**Mitochondrial distribution and morphology protein 35 (PF3D7_0111900) in Plasmodium falciparum**

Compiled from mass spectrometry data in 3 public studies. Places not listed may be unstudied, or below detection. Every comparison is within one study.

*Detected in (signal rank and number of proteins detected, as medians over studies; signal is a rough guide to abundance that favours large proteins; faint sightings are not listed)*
stage V gametocytes	rank 1300 of 2300 (1 study)
gametocytes	rank 2600 of 4300 (1 study)
asexual blood stage (Plasmodium falciparum with Homo sapiens)	rank 3800 of 5900 (1 study)

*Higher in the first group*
GD1 knockout vs wild type, day 3 [Plasmodium falciparum gametocytes in cultured human red blood cells]: 1.6× (n=5)